== AUH Methylglutaconyl-CoA hydratase, mitochondrial in Homo sapiens (entries 1 to 238 of 476) ==

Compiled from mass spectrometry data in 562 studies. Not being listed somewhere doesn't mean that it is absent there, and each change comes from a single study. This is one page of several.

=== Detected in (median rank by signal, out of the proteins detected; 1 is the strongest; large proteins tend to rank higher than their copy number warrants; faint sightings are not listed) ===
brainstem; no. 250 of 4000 (1 study)
Purkinje cells; no. 300 of 3400 (1 study)
kidney tubules; no. 410 of 5000 (1 study)
primary hepatocytes; no. 460 of 5400 (2 studies, 420 to 490)
CA1 region of hippocampus; no. 500 of 5300 (1 study)
sensorimotor cortex; no. 400 of 3200 (1 study)
perirhinal cortex; no. 510 of 4900 (1 study)
kidney cortex; no. 510 of 4600 (2 studies, 500 to 530)
occipital artery; no. 530 of 4200 (1 study)
kidney tubulointerstitium; no. 680 of 6800 (1 study)
entorhinal cortex; no. 570 of 4800 (1 study)
temporal artery; no. 540 of 4200 (1 study)
middle temporal gyrus; no. 510 of 3200 (1 study)
left ventricle; no. 650 of 5000 (5 studies, 440 to 990)
substantia nigra; no. 640 of 4800 (3 studies, 180 to 850)
dentate gyrus; no. 660 of 4900 (1 study)
left atrium; no. 700 of 5300 (1 study)
right atrium; no. 730 of 5200 (2 studies, 720 to 730)
cerebral cortex; no. 770 of 5500 (5 studies, 380 to 2400)
heart left ventricle; no. 690 of 4300 (4 studies, 590 to 770)
kidney; no. 590 of 3000 (9 studies, middle half 450 to 890)
interventricular septum; no. 820 of 5400 (1 study)
pheochromocytoma cells; no. 690 of 3600 (1 study)
cerebellar cortex; no. 460 of 1500 (1 study)
tubulointerstitium; no. 460 of 1300 (1 study)
hippocampus; no. 850 of 4200 (3 studies, 470 to 950)
colon goblet cells; no. 1100 of 6800 (1 study)
VL-17A cells; no. 1100 of 6100 (1 study)
heart; no. 720 of 2800 (5 studies, 370 to 1100)
premotor cortex; no. 850 of 3700 (1 study)
left ventricle myocardium; no. 730 of 2700 (3 studies, 260 to 1200)
olfactory mucosa; no. 820 of 3300 (1 study)
temporal cortex; no. 1000 of 4800 (2 studies, 940 to 1100)
parietal cortex; no. 870 of 3700 (1 study)
frontal cortex; no. 860 of 3500 (6 studies, 500 to 1700)
occipital cortex; no. 900 of 3800 (1 study)
cerebellum; no. 890 of 3700 (5 studies, 380 to 1600)
dorsolateral prefrontal cortex; no. 780 of 2800 (1 study)
medulla oblongata; no. 790 of 2900 (1 study)
pancreatic islets; no. 1100 of 5800 (2 studies, 1000 to 1200)
right ventricle myocardium; no. 780 of 2600 (1 study)
thyroid gland; no. 960 of 4000 (3 studies, 870 to 2100)
prostate cancer organoids; no. 1300 of 7100 (1 study)
bone marrow plasma cells; no. 1100 of 4900 (2 studies, 730 to 1400)
myocardium; no. 860 of 2800 (1 study)
prefrontal cortex; no. 680 of 1600 (3 studies, 640 to 740)
brain; no. 1200 of 4700 (5 studies, 250 to 2900)
adrenal gland; no. 1300 of 6300 (3 studies, 430 to 1600)
motor cortex; no. 930 of 3000 (1 study)
LNCaP cells; no. 1400 of 6300 (5 studies, 1100 to 2500)
jejunal enterocytes; no. 1400 of 6200 (1 study)
exocrine pancreas; no. 1300 of 5800 (2 studies, 1100 to 1600)
temporal lobe; no. 1100 of 3800 (1 study)
skin tumor; no. 1400 of 6500 (1 study)
metastatic pancreatic ductal adenocarcinoma tumor; no. 1500 of 7000 (1 study)
pancreatic neuroendocrine neoplasm; no. 1500 of 7000 (1 study)
adrenal medulla; no. 920 of 2400 (1 study)
choroid plexus organoids; no. 1500 of 6300 (1 study)
liver; no. 1300 of 4800 (17 studies, middle half 770 to 2000)
white matter; no. 1100 of 3600 (3 studies, 850 to 1300)
rectal cancer; no. 1200 of 4000 (1 study)
stem cell-derived cardiomyocyte aggregates; no. 1200 of 4000 (1 study)
olfactory bulb; no. 1100 of 3000 (2 studies, 570 to 1600)
colorectal adenoma; no. 1400 of 5200 (2 studies, 1300 to 1500)
thoracic aorta; no. 1600 of 6800 (1 study)
liver metastasis; no. 1700 of 7000 (1 study)
midbrain organoids; no. 1600 of 6300 (1 study)
CD8+ CAR-T cells; no. 1600 of 6400 (1 study)
pancreas; no. 1400 of 4500 (5 studies, 780 to 1600)
Flp-In T-REx 293 cells; no. 1900 of 8300 (1 study)
skeletal muscle fibers; no. 980 of 2000 (2 studies, 970 to 1000)
intestinal organoid monolayers (Homo sapiens with microbial community); no. 1800 of 6300 (1 study)
meninges; no. 1200 of 2800 (2 studies, 570 to 1800)
lymphoma cell lines; no. 2100 of 9100 (1 study)
SK-BR-3 cells; no. 1500 of 4400 (2 studies, 1000 to 1900)
thyroid; no. 1000 of 2100 (2 studies, 940 to 1100)
right atrial appendage; no. 1400 of 3900 (1 study)
amygdala; no. 940 of 1700 (1 study)
neural stem cells; no. 2100 of 8400 (2 studies, 1700 to 2500)
iPSC-derived cardioids; no. 1600 of 4600 (1 study)
lung; no. 2000 of 7300 (4 studies, 1700 to 3000)
22Rv1 cells; no. 1800 of 6000 (3 studies, 1600 to 3200)
jejunal mucosa; no. 1900 of 6400 (1 study)
patient-derived tumoroids; no. 2000 of 6600 (1 study)
induced hepatocytes; no. 1800 of 5900 (1 study)
cultured adipocytes; no. 1900 of 6000 (1 study)
retinal pigment epithelium; no. 2000 of 7100 (1 study)
BE(2)-C cells; no. 2100 of 7400 (1 study)
HepG2 cells; no. 2100 of 7200 (15 studies, middle half 1700 to 2500)
type 1 skeletal muscle fibers; no. 1100 of 1900 (1 study)
trigeminal ganglion; no. 1200 of 2300 (1 study)
nasal epithelium ALI culture (Homo sapiens with Severe acute respiratory syndrome coronavirus 2); no. 1600 of 4300 (1 study)
iPSC-derived dopaminergic neurons; no. 2300 of 8800 (1 study)
soleus muscle; no. 1700 of 4700 (2 studies, 610 to 2800)
iPSC-derived cardiomyocytes; no. 2000 of 6300 (4 studies, 1800 to 2600)
nasal epithelium ALI culture; no. 1700 of 4300 (1 study)
esophagus; no. 1900 of 5800 (3 studies, 1300 to 2400)
HepaRG cells; no. 1200 of 2200 (2 studies)
pancreatic cancer cells; no. 2100 of 7000 (2 studies, 980 to 3300)
adipocytes; no. 1600 of 3700 (2 studies, 1400 to 1700)
craniopharyngioma; no. 1500 of 3600 (1 study)
hepatocytes; no. 1600 of 3800 (6 studies, 1500 to 1800)
NCI-H660 cells; no. 2500 of 9500 (1 study)
LP-1 cells; no. 2300 of 8100 (1 study)
mature monocyte-derived dendritic cells; no. 1600 of 3800 (1 study)
embryonic stem cells; no. 2200 of 7200 (5 studies, 1700 to 4400)
MM.1S cells; no. 2200 of 6800 (5 studies, 1400 to 4300)
cerebral organoids; no. 2200 of 6800 (4 studies, 1200 to 4300)
stem cell-derived cerebral organoids; no. 2000 of 5600 (1 study)
HepAD38 cells; no. 1800 of 4400 (1 study)
granulosa cells; no. 2000 of 5700 (1 study)
CD4+ CAR-T cells; no. 1900 of 5100 (1 study)
iPSC-derived midbrain dopaminergic neurons; no. 2200 of 6800 (2 studies, 2000 to 2500)
transplanted colon organoids; no. 1900 of 4700 (1 study)
cardiac organoids; no. 2000 of 5200 (2 studies, 1000 to 3000)
SW1463 cells; no. 2600 of 8600 (1 study)
iPSC-derived retinal pigment epithelium; no. 2400 of 7600 (1 study)
HT-29 cells; no. 2700 of 9100 (3 studies, 1900 to 4000)
skeletal muscle; no. 1700 of 3600 (6 studies, 1100 to 2700)
NCI-H929 cells; no. 2600 of 8500 (1 study)
RH36 cells; no. 1900 of 4300 (1 study)
type 2 skeletal muscle fibers; no. 1300 of 1900 (1 study)
induced neurons; no. 2500 of 7600 (3 studies, 1300 to 2500)
colon organoids; no. 2500 of 7500 (1 study)
proximal tubular epithelial cells; no. 2300 of 6400 (1 study)
mature monocyte-derived dendritic cells (Homo sapiens with human herpesvirus 2); no. 1800 of 3800 (1 study)
LS180 cells; no. 3100 of 11000 (1 study)
monocyte-derived mature dendritic cells; no. 1900 of 3900 (1 study)
BT12 cells; no. 1500 of 2400 (1 study)
astrocytes (Homo sapiens with Human immunodeficiency virus 1 with Severe acute respiratory syndrome coronavirus 2); no. 2300 of 5600 (1 study)
bronchoalveolar lavage fluid; no. 2100 of 4600 (1 study)
monocyte-derived mature dendritic cells (Homo sapiens with Human alphaherpesvirus 2); no. 1900 of 3900 (1 study)
pericytes; no. 2500 of 6500 (1 study)
placental villi (Homo sapiens with Zika virus); no. 1800 of 3200 (1 study)
iPSC-derived neurons; no. 2600 of 6900 (5 studies, 780 to 3100)
renal proximal tubular epithelial cells (Homo sapiens with BK polyomavirus); no. 2500 of 6400 (1 study)
SW1710 cells; no. 1600 of 2500 (1 study)
placenta; no. 1600 of 2500 (1 study)
astrocytes (Homo sapiens with Severe acute respiratory syndrome coronavirus 2); no. 2400 of 5600 (1 study)
AsPC-1 cells; no. 2600 of 6700 (1 study)
SK-OV-3 cells; no. 2200 of 4900 (1 study)
breast tumor; no. 2200 of 4700 (4 studies, 780 to 2600)
KMS-34 cells; no. 2200 of 4700 (1 study)
prostate cancer cells; no. 2700 of 7100 (3 studies, 910 to 3600)
SNU-387 cells; no. 2600 of 6300 (2 studies, 2000 to 3200)
renal proximal tubular epithelial cells; no. 2600 of 6400 (1 study)
KM12C cells; no. 2700 of 6800 (1 study)
medulloblastoma; no. 3000 of 8200 (1 study)
MEG-01 cells; no. 2800 of 7300 (2 studies, 2000 to 3600)
medulloblastoma tumor; no. 3000 of 8300 (1 study)
intestinal epithelial cell monolayers; no. 2500 of 5500 (1 study)
CD4+ T cells; no. 2900 of 7700 (2 studies, 2300 to 3600)
RD cells; no. 3000 of 7700 (2 studies, 2500 to 3400)
mature monocyte-derived dendritic cells (Homo sapiens with human herpesvirus 1); no. 2100 of 3800 (1 study)
colorectal tumor; no. 3000 of 8000 (2 studies, 3000 to 3100)
MCF10A cells; no. 2800 of 6800 (4 studies, 1700 to 3400)
iPSC-derived cortical neurons; no. 2300 of 4600 (1 study)
breast; no. 2800 of 6600 (2 studies, 2700 to 2900)
anterior lens capsule; no. 2500 of 5500 (1 study)
monocyte-derived mature dendritic cells (Homo sapiens with Human alphaherpesvirus 1); no. 2100 of 3900 (1 study)
hepatocyte spheroids; no. 1900 of 3100 (2 studies, 1800 to 2100)
Huh7 cells (Homo sapiens with SARS coronavirus); no. 2800 of 6500 (1 study)
T cells; no. 2500 of 5300 (2 studies, 1700 to 3300)
intestine; no. 1800 of 2600 (1 study)
KM12SM cells; no. 2800 of 6700 (1 study)
C3A cells; no. 2000 of 3400 (1 study)
SW480 cells; no. 2900 of 6900 (5 studies, 2000 to 4900)
MDA-MB-468 cells; no. 2700 of 6200 (4 studies, 1500 to 3700)
sperm; no. 2500 of 5000 (3 studies, 2500 to 3200)
THP-1 macrophages; no. 2800 of 6300 (2 studies, 2200 to 3400)
pericytes (Homo sapiens with Human immunodeficiency virus 1 with Severe acute respiratory syndrome coronavirus 2); no. 2800 of 6500 (1 study)
VCaP cells; no. 2800 of 6300 (2 studies, 2100 to 3500)
astrocytes; no. 2600 of 5600 (1 study)
subcutaneous adipose tissue; no. 2500 of 4800 (2 studies, 2200 to 2700)
H1299 cells; no. 3100 of 7500 (2 studies, 2400 to 3800)
glioblastoma cells; no. 3000 of 7200 (3 studies, 3000 to 5200)
OPM-2 cells; no. 3200 of 8100 (1 study)
1321N1 cells; no. 3700 of 11000 (1 study)
MDA-MB-231-LM2 cells; no. 2700 of 5600 (1 study)
Huh7 cells; no. 3200 of 7800 (6 studies, 1200 to 5900)
pericytes (Homo sapiens with Severe acute respiratory syndrome coronavirus 2); no. 2900 of 6500 (1 study)
kidney organoids; no. 2400 of 4200 (1 study)
enteroids; no. 2900 of 6300 (1 study)
Huh7 cells (Homo sapiens with MERS coronavirus); no. 3000 of 6900 (1 study)
U2OS cells; no. 3300 of 8000 (5 studies, 2600 to 4400)
placental villi; no. 2100 of 3200 (1 study)
KYSE-270 cells; no. 3400 of 8300 (1 study)
AMO-1 cells; no. 2300 of 3900 (2 studies, 1800 to 2900)
embryoid bodies; no. 3600 of 9500 (1 study)
monocyte-derived macrophages; no. 3000 of 6300 (2 studies, 1900 to 4100)
induced pluripotent stem cells; no. 3400 of 7900 (10 studies, middle half 2900 to 3900)
THP-1 macrophages (Homo sapiens with Vaccinia virus); no. 3200 of 7200 (1 study)
HCT116 cells; no. 3100 of 6700 (16 studies, middle half 2600 to 3500)
JJN-3 cells; no. 3500 of 8400 (1 study)
PSN1 cells; no. 3600 of 8900 (1 study)
iPSC-derived cardiac cells; no. 3100 of 6800 (1 study)
N/TERT-1 keratinocytes; no. 3200 of 6900 (1 study)
IMR-90 cells; no. 3300 of 7500 (1 study)
cervical squamous cell carcinoma cells; no. 3100 of 6300 (1 study)
A2780 cells; no. 3300 of 7300 (1 study)
BT-549 cells; no. 3300 of 7000 (1 study)
skin-derived mast cells; no. 2500 of 4100 (1 study)
TT cells; no. 3600 of 8100 (1 study)
T47D cells; no. 3200 of 6200 (2 studies, 2600 to 3700)
Merkel cell carcinoma xenograft tumor (Homo sapiens with Mus musculus); no. 4100 of 11000 (1 study)
exocrine pancreas parenchyma; no. 3100 of 5900 (1 study)
SW620 cells; no. 3300 of 6800 (3 studies, 2700 to 4400)
IGROV1 cells; no. 2900 of 5200 (1 study)
bile duct; no. 2700 of 4600 (1 study)
DKFZ-BT66 cells; no. 3100 of 5700 (1 study)
HSMM-C3 cells; no. 2600 of 4100 (1 study)
iPSC-derived astrocytes; no. 3400 of 6800 (4 studies, 1800 to 4600)
low-grade serous ovarian carcinoma cell lines; no. 3000 of 5500 (1 study)
paraganglioma; no. 2400 of 3500 (1 study)
KM12 cells; no. 3000 of 5500 (2 studies, 2800 to 3300)
HEK293T cells; no. 3600 of 7600 (11 studies, middle half 3300 to 3800)
stem cell-derived islets; no. 2800 of 4700 (1 study)
H460 cells; no. 3300 of 6500 (1 study)
QBI-293 cells; no. 3500 of 7000 (1 study)
pancreatic duct-like organoids; no. 3000 of 5200 (2 studies, 2800 to 3100)
LS174T cells; no. 3200 of 6000 (1 study)
dermal fibroblasts; no. 3600 of 7500 (2 studies, 3400 to 3900)
peripheral blood mononuclear cells; no. 3200 of 5900 (3 studies, 3200 to 4500)
HPAC cells; no. 3300 of 6100 (1 study)
HEK293 cells; no. 3600 of 7200 (22 studies, middle half 3000 to 4100)
pancreatic tumor; no. 3900 of 8200 (2 studies, 3800 to 3900)
iPSC-derived neuronal cells; no. 3700 of 7600 (1 study)
neural progenitor cells; no. 3700 of 7500 (2 studies)
colon cancer cells; no. 3400 of 6100 (1 study)
OVSAHO cells; no. 3100 of 5000 (1 study)
tumor; no. 3400 of 6200 (1 study)
skin; no. 3100 of 5000 (2 studies, 3000 to 3100)
T-REx-293 cells; no. 4100 of 8900 (1 study)
MIA PaCa-2 cells; no. 3600 of 6800 (5 studies, 2600 to 4600)
mobilized peripheral blood CD34+ cells; no. 4000 of 8300 (1 study)
SK-N-BE(2) cells; no. 3800 of 7600 (1 study)
hESC-derived organoids; no. 3700 of 7200 (1 study)
LGG275 astrocytoma cells; no. 3200 of 5300 (1 study)